Saccharomyces cerevisiae Small ribosomal subunit protein eS8B (RPS8B) [P0CX40]

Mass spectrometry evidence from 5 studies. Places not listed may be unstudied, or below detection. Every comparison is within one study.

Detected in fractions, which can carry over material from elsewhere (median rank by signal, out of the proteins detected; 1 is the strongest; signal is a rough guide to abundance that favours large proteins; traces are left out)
- cultured cells, ribosomes  rank 8 of 1900 (1 study)
- cultured cells, nucleus  rank 97 of 3400 (1 study)
- cultured cells, chromatin  rank 470 of 4600 (1 study)
- cultured cells, vacuolar membrane  rank 480 of 2600 (1 study)

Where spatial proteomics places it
- ribosome  yeast cells